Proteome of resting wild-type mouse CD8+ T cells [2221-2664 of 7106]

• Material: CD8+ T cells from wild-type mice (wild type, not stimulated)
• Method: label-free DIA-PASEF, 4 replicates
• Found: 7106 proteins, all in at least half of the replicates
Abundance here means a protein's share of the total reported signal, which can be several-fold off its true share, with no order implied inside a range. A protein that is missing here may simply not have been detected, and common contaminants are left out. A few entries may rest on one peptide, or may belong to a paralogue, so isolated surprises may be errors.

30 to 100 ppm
Mth938 domain-containing protein (Aamdc); Angio-associated migratory protein (Aamp); Alanyl-tRNA editing protein Aarsd1 (Aarsd1); Protein AATF (Aatf); ATP-binding cassette sub-family F member 3 (Abcf3); Active breakpoint cluster region-related protein (Abr); Acyl-CoA dehydrogenase family member 10 (Acad10); Cytoplasmic aconitate hydratase (Aco1); Cytosolic acyl coenzyme A thioester hydrolase (Acot7); Long-chain-fatty-acid--CoA ligase 5 (Acsl5); N-acyl-aliphatic-L-amino acid amidohydrolase (Acy1); Acireductone dioxygenase (Adi1); 2-aminoethanethiol dioxygenase (Ado); N(4)-(beta-N-acetylglucosaminyl)-L-asparaginase (Aga); 1-acyl-sn-glycerol-3-phosphate acyltransferase gamma (Agpat3); Protein ELYS (Ahctf1); AHNAK nucleoprotein (desmoyokin) (Ahnak); Methylmalonate-semialdehyde/malonate-semialdehyde dehydrogenase [acylating], mitochondrial (Aldh6a1); AMP deaminase 2 (Ampd2); ADP-ribosylation factor 6 (Arf6); ADP-ribosylation factor GTPase-activating protein 1 (Arfgap1); Rho GTPase-activating protein 17 (Arhgap17); ArhGAP9 (Arhgap9); Rho guanine nucleotide exchange factor 18 (Arhgef18).
AT-rich interactive domain-containing protein 4A (Arid4a); Actin-related protein 2/3 complex subunit 1A (Arpc1a); ATPase family, AAA domain containing 2B (Atad2b); Ubiquitin-like-conjugating enzyme ATG3 (Atg3); Serine-protein kinase ATM (Atm); Sodium/potassium-transporting ATPase subunit beta-1 (Atp1b1); V-type proton ATPase subunit E 1 (Atp6v1e1); Ataxin-10 (Atxn10); BPTF-associated chromatin complex component 1 (Bacc1); Bcl-2 homologous antagonist/killer (Bak1); BH3-interacting domain death agonist (Bid); Dual E2 ubiquitin-conjugating enzyme/E3 ubiquitin-protein ligase BIRC6 (Birc6); BolA-like protein 2 (Bola2); Ribosome biogenesis protein BOP1 (Bop1); Bromodomain-containing protein 2 (Brd2); Protein BRICK1 (Brk1); BRO1 domain-containing protein BROX (Brox); Nuclear nucleic acid-binding protein C1D (C1d); Calcium/calmodulin-dependent protein kinase type II subunit gamma (Camk2g); E3 ubiquitin-protein ligase CBL-B (Cblb); 3-oxoacyl-[acyl-carrier-protein] reductase (Cbr4); Coiled-coil domain-containing protein 25 (Ccdc25); Coiled-coil domain-containing protein 6 (Ccdc6); Coiled-coil domain-containing protein 88B (Ccdc88b).
Copper chaperone for superoxide dismutase (Ccs); T-cell surface antigen CD2 (Cd2); CD27 antigen (Cd27); CD2-associated protein (Cd2ap); CD48 antigen (Cd48); Pre-mRNA-processing factor 17 (Cdc40); Cyclin-dependent kinase 6 (Cdk6); Cyclin-dependent kinase 9 (Cdk9); Histone H3-like centromeric protein A (Cenpa); Centrosomal protein of 97 kDa (Cep97); Choline/ethanolaminephosphotransferase 1 (Cept1); Ceramide synthase 2 (Cers2); Cilia- and flagella-associated protein 20 (Cfap20); DNA helicase (Chd3); Cholesin (Chlsn); Charged multivesicular body protein 2b (Chmp2b); Charged multivesicular body protein 5 (Chmp5); CDGSH iron-sulfur domain-containing protein 2 (Cisd2); Creatine kinase B-type (Ckb); Polyribonucleotide 5'-hydroxyl-kinase Clp1 (Clp1); Citramalyl-CoA lyase, mitochondrial (Clybl); Calponin-3 (Cnn3); CCR4-NOT transcription complex subunit 3 (Cnot3); CCR4-NOT transcription complex subunit 9 (Cnot9).
Protein canopy homolog 3 (Cnpy3); Protein canopy homolog 4 (Cnpy4); Bifunctional coenzyme A synthase (Coasy); Ubiquinone biosynthesis protein COQ9, mitochondrial (Coq9); Cleavage and polyadenylation specificity factor subunit 4 (Cpsf4); Crooked neck-like protein 1 (Crnkl1); Casein kinase I isoform alpha (Csnk1a1); Cleavage stimulation factor subunit 2 tau variant (Cstf2t); CTD small phosphatase-like protein 2 (Ctdspl2); RNA polymerase-associated protein CTR9 homolog (Ctr9); Transmembrane reductase CYB561D2 (Cyb561d2); Ubiquitin carboxyl-terminal hydrolase CYLD (Cyld); Cytohesin-1 (Cyth1); Cytohesin-interacting protein (Cytip); CXXC motif containing zinc binding protein (Czib); Lariat debranching enzyme (Dbr1); DDB1- and CUL4-associated factor 13 (Dcaf13); Dynactin subunit 3 (Dctn3); DCN1-like protein 2 (Dcun1d2); DET1- and DDB1-associated protein 1 (Dda1); Probable ATP-dependent RNA helicase DDX10 (Ddx10); ATP-dependent RNA helicase DDX24 (Ddx24); Probable ATP-dependent RNA helicase DDX27 (Ddx27); Probable ATP-dependent RNA helicase DDX52 (Ddx52).
ATP-dependent RNA helicase DDX54 (Ddx54); Diacylglycerol kinase zeta (Dgkz); Dehydrogenase/reductase SDR family member 1 (Dhrs1); Dehydrogenase/reductase SDR family member 4 (Dhrs4); ATP-dependent RNA helicase DHX58 (Dhx58); Death-inducer obliterator 1 (Dido1); Dimethyladenosine transferase (Dimt1); Disks large-associated protein 4 (Dlgap4); DnaJ homolog subfamily A member 3, mitochondrial (Dnaja3); DnaJ homolog subfamily C member 3 (Dnajc3); Docking protein 2 (Dok2); Dipeptidyl peptidase 9 (Dpp9); Protein C-mannosyl-transferase DPY19L1 (Dpy19l1); Developmentally-regulated GTP-binding protein 1 (Drg1); Developmentally-regulated GTP-binding protein 2 (Drg2); Destrin (Dstn); E3 ubiquitin-protein ligase DTX3L (Dtx3l); Ear6 protein (Ear6); Enhancer of mRNA-decapping protein 3 (Edc3); Translation initiation factor eIF2B subunit beta (Eif2b2); Translation initiation factor eIF2B subunit delta (Eif2b4); ETS-related transcription factor Elf-1 (Elf1); Elongator complex protein 1 (Elp1); ER membrane protein complex subunit 1 (Emc1).
Echinoderm microtubule-associated protein-like 3 (Eml3); Transcription and mRNA export factor ENY2 (Eny2); Protein 4.1 (Epb41); Epidermal growth factor receptor substrate 15 (Eps15); Epidermal growth factor receptor substrate 15-like 1 (Eps15l1); ERO1-like protein alpha (Ero1a); Persulfide dioxygenase ETHE1, mitochondrial (Ethe1); Protein C-ets-1 (Ets1); Fatty acid-binding protein 5 (Fabp5); Protein FAM136A (Fam136a); Protein FAM50A (Fam50a); rRNA-processing protein FCF1 homolog (Fcf1); Farnesyl pyrophosphate synthase (Fdps); FYVE, RhoGEF and PH domain containing 3 (Fgd3); Friend leukemia integration 1 transcription factor (Fli1); Filamin-B (Flnb); FRY like transcription coactivator (Fryl); FUN14 domain-containing protein 2 (Fundc2); RNA-binding protein FXR1 (Fxr1); GA-binding protein subunit beta-1 (Gabpb1); GA-binding protein subunit beta-2 (Gabpb2); Large ribosomal subunit protein mL64 (Gadd45gip1); Cyclin-G-associated kinase (Gak); GTPase-activating protein and VPS9 domain-containing protein 1 (Gapvd1).
1,4-alpha-glucan-branching enzyme (Gbe1); GDP-D-glucose phosphorylase 1 (Gdpgp1); Glutamine--fructose-6-phosphate aminotransferase [isomerizing] 1 (Gfpt1); Gamma-glutamylaminecyclotransferase (Ggact); Glutathione hydrolase 1 proenzyme (Ggt1); GTPase IMAP family member 5 (Gimap5); GEM-interacting protein (Gmip); Guanine nucleotide-binding protein G(I)/G(S)/G(O) subunit gamma-5 (Gng5); Glucosamine 6-phosphate N-acetyltransferase (Gnpnat1); GRAM domain-containing protein 4 (Gramd4); Eukaryotic peptide chain release factor GTP-binding subunit ERF3B (Gspt2); Glutathione S-transferase kappa 1 (Gstk1); Transcription initiation factor IIB (Gtf2b); General transcription factor 3C polypeptide 1 (Gtf3c1); Histone H2B type 2-E (H2bc21); 3-hydroxyanthranilate 3,4-dioxygenase (Haao); Histone acetyltransferase type B catalytic subunit (Hat1); Holocytochrome c-type synthase (Hccs); 5'-deoxynucleotidase HDDC2 (Hddc2); Haloacid dehalogenase-like hydrolase domain-containing protein 2 (Hdhd2); Vigilin (Hdlbp); Protein HEXIM1 (Hexim1); Heparan-alpha-glucosaminide N-acetyltransferase (Hgsnat); HIG1 domain family member 1A, mitochondrial (Higd1a).
Hydroxymethylglutaryl-CoA lyase, mitochondrial (Hmgcl); Very-long-chain 3-oxoacyl-CoA reductase (Hsd17b12); Hydroxysteroid dehydrogenase-like protein 2 (Hsdl2); Isoamyl acetate-hydrolyzing esterase 1 homolog (Iah1); Alpha-L-iduronidase (Idua); Gamma-interferon-inducible lysosomal thiol reductase (Ifi30); Immunoglobulin-binding protein 1 (Igbp1); Inhibitor of nuclear factor kappa-B kinase subunit epsilon (Ikbke); NF-kappa-B essential modulator (Ikbkg); Inositol monophosphatase 2 (Impa2); Integrator complex subunit 11 (Ints11); Integrator complex subunit 13 (IntS13); Interleukin-1 receptor-associated kinase 4 (Irak4); Probable E3 ubiquitin-protein ligase IRF2BPL (Irf2bpl); Interferon regulatory factor 3 (Irf3); Iron-sulfur cluster assembly enzyme ISCU (Iscu); Integrin alpha-E (Itgae); Intersectin-2 (Itsn2); Immunoglobulin J chain (Jchain); KAT8 regulatory NSL complex subunit 3 (Kansl3); Histone acetyltransferase KAT7 (Kat7); Histone acetyltransferase KAT8 (Kat8); GTPase KRas (Kras); Protein KRI1 homolog (Kri1).
Protein KTI12 homolog (Kti12); Ragulator complex protein LAMTOR2 (Lamtor2); Ribosomal biogenesis protein LAS1L (Las1l); Low density lipoprotein receptor adapter protein 1 (Ldlrap1); RNA polymerase-associated protein LEO1 (Leo1); LETM1 domain-containing protein 1 (Letmd1); Galectin-3-binding protein (Lgals3bp); DNA ligase (Lig3); Lysophospholipid acyltransferase 5 (Lpcat3); LPS-responsive beige-like anchor (Lrba); Volume-regulated anion channel subunit LRRC8C (Lrrc8c); U6 snRNA-associated Sm-like protein LSm3 (Lsm3); Cell growth-regulating nucleolar protein (Lyar); Leucine zipper transcription factor-like protein 1 (Lztfl1); Microtubule-actin crosslinking factor 1 (Macf1); ADP-ribose glycohydrolase MACROD1 (Macrod1); MAP kinase-activating death domain protein (Madd); Transcription factor MafK (Mafk); m-AAA protease-interacting protein 1, mitochondrial (Maip1); Alpha-mannosidase 2C1 (Man2c1); Dual specificity mitogen-activated protein kinase kinase 6 (Map2k6); Mitogen-activated protein kinase kinase kinase kinase 4 (Map4k4); Mitogen-activated protein kinase 14 (Mapk14); Mitogen-activated protein kinase 9 (Mapk9).
MAP kinase-activated protein kinase 2 (Mapkapk2); Serine/threonine-protein kinase MARK2 (Mark2); Methyl-CpG-binding domain protein 2 (Mbd2); Methyl-CpG-binding domain protein 3 (Mbd3); Methylcrotonoyl-CoA carboxylase subunit alpha, mitochondrial (Mccc1); Midasin (Mdn1); Enoyl-[acyl-carrier-protein] reductase, mitochondrial (Mecr); Methionine aminopeptidase 1 (Metap1); Methyltransferase like 1 (Mettl1); RNA N(6)-adenosine-methyltransferase METTL16 (Mettl16); MICOS complex subunit Mic10 (Micos10); MICOS complex subunit MIC13 (Micos13); MORC family CW-type zinc finger protein 3 (Morc3); Putative helicase MOV-10 (Mov10); M-phase phosphoprotein 6 (Mphosph6); Large ribosomal subunit protein mL46 (Mrpl46); Large ribosomal subunit protein mL49 (Mrpl49); Large ribosomal subunit protein mL62 (Mrpl58); Small ribosomal subunit protein uS15m (Mrps15); Small ribosomal subunit protein bS16m (Mrps16); Small ribosomal subunit protein mS22 (Mrps22); Small ribosomal subunit protein mS25 (Mrps25); Large ribosomal subunit protein mL65 (Mrps30); Small ribosomal subunit protein mS34 (Mrps34).
Small ribosomal subunit protein uS5m (Mrps5); Small ribosomal subunit protein bS6m (Mrps6); Metastasis-associated protein MTA3 (Mta3); NADH-ubiquinone oxidoreductase chain 5 (Mtnd5); Serine/threonine-protein kinase mTOR (Mtor); Metaxin-2 (Mtx2); RCR-type E3 ubiquitin transferase (Mycbp2); Myelin expression factor 2 (Myef2); N-alpha-acetyltransferase 25, NatB auxiliary subunit (Naa25); Alpha-N-acetylglucosaminidase (Naglu); Arylamine N-acetyltransferase 2 (Nat2); Neurocalcin-delta (Ncald); Nuclear receptor coactivator (Ncoa3); NADH dehydrogenase [ubiquinone] 1 alpha subcomplex assembly factor 4 (Ndufaf4); NADH dehydrogenase [ubiquinone] 1 beta subcomplex subunit 11, mitochondrial (Ndufb11); NADH dehydrogenase [ubiquinone] 1 beta subcomplex subunit 6 (Ndufb6); NADH dehydrogenase [ubiquinone] 1 beta subcomplex subunit 8, mitochondrial (Ndufb8); NADH dehydrogenase [ubiquinone] iron-sulfur protein 4, mitochondrial (Ndufs4); Adaptin ear-binding coat-associated protein 2 (Necap2); Serine/threonine-protein kinase Nek7 (Nek7); Serine/threonine-protein kinase Nek9 (Nek9); Negative elongation factor E (Nelfe); Nuclear factor of activated T-cells, cytoplasmic 2 (Nfatc2); Nuclear factor NF-kappa-B p100 subunit (Nfkb2).
Cysteine desulfurase (Nfs1); NFU1 iron-sulfur cluster scaffold homolog, mitochondrial (Nfu1); NIF3-like protein 1 (Nif3l1); Nucleoside diphosphate kinase 3 (Nme3); Nucleolar complex protein 4 homolog (Noc4l); Nucleolar protein 12 (Nol12); Polynucleotide 5'-hydroxyl-kinase NOL9 (Nol9); Histone-lysine N-methyltransferase NSD3 (Nsd3); Cancer-related nucleoside-triphosphatase homolog (Ntpcr); Cytosolic Fe-S cluster assembly factor NUBP2 (Nubp2); NudC domain-containing protein 1 (Nudcd1); Nucleoporin NUP188 (Nup188); Nucleoporin Nup37 (Nup37); Oxysterol-binding protein 1 (Osbp); Oligosaccharyltransferase complex subunit OSTC (Ostc); Ubiquitin thioesterase otulin (Otulin); Esterase OVCA2 (Ovca2); 3-oxoacyl-[acyl-carrier-protein] synthase, mitochondrial (Oxsm); RNA polymerase II-associated factor 1 homolog (Paf1); Mitochondrial import inner membrane translocase subunit TIM16 (Pam16); Gamma-parvin (Parvg); Protein PBDC1 (Pbdc1); 2',5'-phosphodiesterase 12 (Pde12); [Pyruvate dehydrogenase (acetyl-transferring)] kinase isozyme 3, mitochondrial (Pdk3).
Chronophin (Pdxp); Proline-, glutamic acid- and leucine-rich protein 1 (Pelp1); Phosphoacetylglucosamine mutase (Pgm3); Membrane-associated progesterone receptor component 2 (Pgrmc2); Lysine-specific demethylase PHF2 (Phf2); GPI-anchor transamidase (Pigk); GPI-anchor transamidase component PIGS (Pigs); Phosphatidylinositol 5-phosphate 4-kinase type-2 gamma (Pip4k2c); PITH domain-containing protein 1 (Pithd1); Pleckstrin homology domain-containing family O member 2 (Plekho2); Proteolipid protein 2 (Plp2); Mitochondrial-processing peptidase subunit beta (Pmpcb); DNA-directed RNA polymerase I subunit RPA34 (Polr1g); NADPH--cytochrome P450 reductase (Por); Amidophosphoribosyltransferase (Ppat); Phosphopantothenate--cysteine ligase (Ppcs); RING-type E3 ubiquitin-protein ligase PPIL2 (Ppil2); Peptidyl-prolyl cis-trans isomerase-like 3 (Ppil3); Protein phosphatase 1H (Ppm1h); Protein phosphatase methylesterase 1 (Ppme1); Serine/threonine-protein phosphatase 2A 65 kDa regulatory subunit A beta isoform (Ppp2r1b); Serine/threonine-protein phosphatase 2A 56 kDa regulatory subunit epsilon isoform (Ppp2r5e); Protein phosphatase 4 regulatory subunit 3A (Ppp4r3a); Serine/threonine-protein phosphatase 6 regulatory subunit 3 (Ppp6r3).
5'-AMP-activated protein kinase subunit beta-1 (Prkab1); Protein kinase C eta type (Prkch); Serine/threonine-protein kinase PRP4 homolog (Prp4k); Exopolyphosphatase PRUNE1 (Prune1); 26S proteasome non-ATPase regulatory subunit 10 (Psmd10); Proteasome inhibitor PI31 subunit (Psmf1); Proteasome assembly chaperone 1 (Psmg1); Proline-serine-threonine phosphatase-interacting protein 1 (Pstpip1); Prostaglandin reductase 2 (Ptgr2); Prostaglandin reductase-3 (Ptgr3); Tyrosine-protein phosphatase non-receptor type 7 (Ptpn7); 6-pyruvoyl tetrahydrobiopterin synthase (Pts); Pseudouridylate synthase 1 homolog (Pus1); Pseudouridylate synthase 7 homolog (Pus7); Periodic tryptophan protein 1 homolog (Pwp1); Splicing factor C9orf78 homolog (Q3TQI7); Protein C19orf12 homolog (Q8WUR0); Glutaminyl-tRNA synthetase (Qars); Transcriptional regulator QRICH1 (Qrich1); Ras-related protein Rab-19 (Rab19); Ras-related protein Rab-33B (Rab33b); Rab GTPase-binding effector protein 2 (Rabep2); Splicing factor 45 (Rbm17); RNA-binding protein 26 (Rbm26).
RNA-binding protein 27 (Rbm27); RNA-binding protein 7 (Rbm7); Reticulocalbin-2 (Rcn2); Retinol dehydrogenase 11 (Rdh11); Retinol dehydrogenase 14 (Rdh14); Reticuloendotheliosis oncogene (Rel); RNA exonuclease 4 (Rexo4); Replication factor C subunit 3 (Rfc3); Ribonuclease H2 subunit C (Rnaseh2c); E3 ubiquitin-protein ligase RING2 (Rnf2); E3 ubiquitin-protein ligase BRE1A (Rnf20); Ribonuclease P protein subunit p25-like protein (Rpp25l); RRP15-like protein (Rrp15); Ribosomal RNA-processing protein 8 (Rrp8); RNA polymerase-associated protein RTF1 homolog (Rtf1); Protein S100-A6 (S100a6); Store-operated calcium entry-associated regulatory factor (Saraf); Serine--tRNA ligase, mitochondrial (Sars2); Secretory carrier-associated membrane protein 4 (Scamp4); Sec1 family domain-containing protein 1 (Scfd1); Stromal cell-derived factor 2-like protein 1 (Sdf2l1); Selenoprotein F (Selenof); Protein adenylyltransferase SelO, mitochondrial (Selenoo); Semaphorin-4D (Sema4d).
Endophilin-B1 (Sh3glb1); Endophilin-B2 (Sh3glb2); Sialate O-acetylesterase (Siae); Signal-induced proliferation associated gene 1 (Sipa1); Monocarboxylate transporter 1 (Slc16a1); Peroxisomal membrane protein PMP34 (Slc25a17); Choline transporter-like protein 2 (Slc44a2); Solute carrier family 4 (anion exchanger), member 1, adaptor protein (Slc4a1ap); Stromal membrane-associated protein 2 (Smap2); Sphingomyelin phosphodiesterase 4 (Smpd4); Synaptosomal-associated protein 29 (Snap29); Sorting nexin-6 (Snx6); Transcription factor Sp2 (Sp2); Spen family transcription repressor (Spen); SPRY domain-containing protein 4 (Spryd4); S1 RNA-binding domain-containing protein 1 (Srbd1); Snf2-related CREBBP activator protein (Srcap); Signal recognition particle 14 kDa protein (Srp14); Serine and arginine-rich splicing factor 11 (Srsf11); Signal-transducing adaptor protein 1 (Stap1); Syntaxin-5 (Stx5); Syntaxin-6 (Stx6); Syntaxin-7 (Stx7); Syntaxin-binding protein 2 (Stxbp2).
Sulfite oxidase, mitochondrial (Suox); Synaptogyrin-2 (Syngr2); phosphoinositide 5-phosphatase (Synj1); SUZ RNA-binding domain-containing (Szrd1); TATA-box binding protein associated factor 5 (Taf5); TAF6-like RNA polymerase II p300/CBP-associated factor-associated factor 65 kDa subunit 6L (Taf6l); TBC1 domain family member 1 (Tbc1d1); Tubulin-folding cofactor B (Tbcb); Tubulin-specific chaperone cofactor E-like protein (Tbcel); Testis-expressed protein 10 (Tex10); Tuftelin-interacting protein 11 (Tfip11); THO complex subunit 3 (Thoc3); THO complex 5 (Thoc5); U6 snRNA (guanine-N(2))-methyltransferase THUMPD2 (Thumpd2); TLE family member 5 (Tle5); Transmembrane emp24 domain-containing protein 4 (Tmed4); Transmembrane protein 14C (Tmem14c); Transmembrane protein 33 (Tmem33); Transportin-3 (Tnpo3); Mitochondrial import receptor subunit TOM22 homolog (Tomm22); Transformer-2 protein homolog alpha (Tra2a); T-cell receptor alpha chain constant (Trac); Trafficking protein particle complex subunit 6B (Trappc6b); RING-type E3 ubiquitin transferase (Trim21).
tRNA (guanine(37)-N(1))-methyltransferase (Trmt5); Elongation factor Ts, mitochondrial (Tsfm); Tetratricopeptide repeat protein 1 (Ttc1); Twinfilin-1 (Twf1); Thioredoxin domain-containing protein 5 (Txndc5); Ubiquitin-like modifier-activating enzyme 5 (Uba5); Ubiquitin-associated domain-containing protein 2 (Ubac2); NEDD8-conjugating enzyme UBE2F (Ube2f); Ubiquitin-conjugating enzyme E2 Z (Ube2z); Ubiquitin-like domain-containing CTD phosphatase 1 (Ublcp1); E3 ubiquitin-protein ligase UBR4 (Ubr4); Ubiquitin recognition factor in ER-associated degradation protein 1 (Ufd1); Ubiquitin-fold modifier 1 (Ufm1); Probable U3 small nucleolar RNA-associated protein 11 (Utp11); U3 small nucleolar RNA-associated protein 25 homolog (Utp25); Something about silencing protein 10 (Utp3); U3 small nucleolar RNA-associated protein 4 homolog (Utp4); UV radiation resistance-associated protein (Uvrag); Deubiquitinating protein VCPIP1 (Vcpip1); Vacuolar protein sorting-associated protein 4A (Vps4a); Vacuolar protein sorting-associated protein 72 homolog (Vps72); Vesicle transport through interaction with t-SNAREs homolog 1B (Vti1b); WW domain-containing adapter protein with coiled-coil (Wac); WD repeat-containing protein 37 (Wdr37).
WD repeat-containing protein 75 (Wdr75); XIAP-associated factor 1 (Xaf1); YLP motif containing 1 (Ylpm1); Zinc finger CCCH domain-containing protein 15 (Zc3h15); Zinc finger protein 638 (Zfp638); Zinc finger RNA-binding protein (Zfr); Zinc finger matrin-type protein 2 (Zmat2); Zinc finger protein 148 (Znf148); E3 SUMO-protein ligase ZNF451 (Znf451); Zinc finger protein 740 (Znf740); Zinc finger protein 830 (Znf830); Zinc finger protein ZPR1 (Zpr1).